== Caenorhabditis elegans CELE_Y47G6A.15 – DUF148 domain-containing protein ==

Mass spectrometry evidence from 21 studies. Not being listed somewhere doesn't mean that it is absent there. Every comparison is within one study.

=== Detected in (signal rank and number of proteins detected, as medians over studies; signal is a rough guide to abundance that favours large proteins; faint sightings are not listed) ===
- young adult  #260 of 4900 (3 studies, 170 to 280)
- whole organism  #380 of 3800 (7 studies, 180 to 3400)
- adult worm  #310 of 2100 (1 study)
- L4 larva  #570 of 1700 (1 study)
- whole animal  #980 of 4700 (4 studies, 260 to 1300)
- whole body  #1100 of 5100 (4 studies, 900 to 1100)

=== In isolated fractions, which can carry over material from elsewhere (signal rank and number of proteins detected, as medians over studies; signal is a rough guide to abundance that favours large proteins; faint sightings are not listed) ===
- whole animal, insoluble fraction  #360 of 3900 (1 study)
- whole animal, polysomes  #660 of 2900 (1 study)

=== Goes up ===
- mobility class C vs mobility class A — single whole aged Caenorhabditis elegans worms — 1.5-fold (n=10)
- mobility class C vs mobility class B — single whole aged Caenorhabditis elegans worms — 1.7-fold (n=10)
- GCN1 mutant vs wild type, young — polysome fraction of Caenorhabditis elegans — 1.6-fold (n=3)
- day 6 vs day 0, wild type — insoluble protein aggregates from Caenorhabditis elegans — 1.8-fold (n=3)
- tif-1A RNAi vs control RNAi at adult day 12 — whole adult Caenorhabditis elegans worms fed E. coli HT115 — 1.9-fold (n=5)
- ptl-1(ok621) knockout vs wild type — whole adult Caenorhabditis elegans worms at day 2 — 10-fold (n=3)
- 200 µg/mL silica nanoparticles vs water mock control — whole 4-day-old adult Caenorhabditis elegans EG1285 unc-47p::GFP GABAergic reporter worms — 1.9-fold (n=6)

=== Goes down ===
- adult day 10 vs adult day 1 — single whole adult Caenorhabditis elegans worms — 2-fold (n=10)
- adult day 5 vs adult day 1 — single whole adult Caenorhabditis elegans worms — 2.9-fold (n=11)
- adult day 12 vs adult day 2, both control RNAi — whole adult Caenorhabditis elegans worms fed E. coli HT115 — 1.6-fold (n=5)
- cisplatin (300 ug/ml, 6 h) vs untreated, in sek-1 mutants — 1-day-old adult Caenorhabditis elegans sek-1 mutant worms — 1.4-fold (n=4)

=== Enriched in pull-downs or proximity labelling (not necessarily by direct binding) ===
- GS::RPM-1 (wild-type or ligase-dead) pull-down vs GS::GFP pull-down — mixed-stage Caenorhabditis elegans whole-animal lysates, GS-tag affinity purifications — 5.9-fold (n=6)